# SCO3808 (Maleylpyruvate isomerase family mycothiol-dependent enzyme) in Streptomyces coelicolor

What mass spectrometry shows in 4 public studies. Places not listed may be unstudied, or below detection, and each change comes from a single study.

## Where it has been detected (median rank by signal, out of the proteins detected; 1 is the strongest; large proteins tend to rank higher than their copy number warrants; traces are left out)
• cultured cells: rank 510 of 1900 (4 studies, 330 to 840)

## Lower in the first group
• 41 h vs 29 h after inoculation (after vs before phosphate depletion) [mycelium of Streptomyces coelicolor M145 from batch fermentations]: 2.6× (n=3)
• 65 h vs 33 h after inoculation (after vs before phosphate depletion) [mycelium of Streptomyces coelicolor M1152 from batch fermentations]: 2.3× (n=3)